ctpA (Probable CtpA-like serine protease) in Staphylococcus aureus

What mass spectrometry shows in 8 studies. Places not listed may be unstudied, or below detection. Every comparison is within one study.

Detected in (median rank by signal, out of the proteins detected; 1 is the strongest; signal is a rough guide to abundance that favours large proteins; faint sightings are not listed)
• cultured cells	no. 560 of 1400 (7 studies, 320 to 1000)

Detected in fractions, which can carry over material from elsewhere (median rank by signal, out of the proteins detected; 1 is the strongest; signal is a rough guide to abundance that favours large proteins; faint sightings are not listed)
• cultured cells, cell surface	no. 140 of 560 (1 study)

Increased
• secreted proteins from Staphylococcus aureus USA300 LAC cultures grown in TSB | 6 h vs 3 h of growth | 3-fold (n=4)
• secreted proteins from Staphylococcus aureus USA300 LAC cultures grown in TSB | 16 h vs 3 h of growth | 3.2-fold (n=4)
• Staphylococcus aureus USA300 JE2 cultures in BHI broth | cefazolin (16 µg/mL) vs untreated | 2.3-fold (n=3)
• Staphylococcus aureus JE2 (MRSA) cultures grown on agar | growth in milk vs growth on bovine serum | 2-fold (n=5)

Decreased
• Staphylococcus aureus JE2 (MRSA) cultures grown on agar | growth on bovine serum vs growth on BHI | 2-fold (n=5)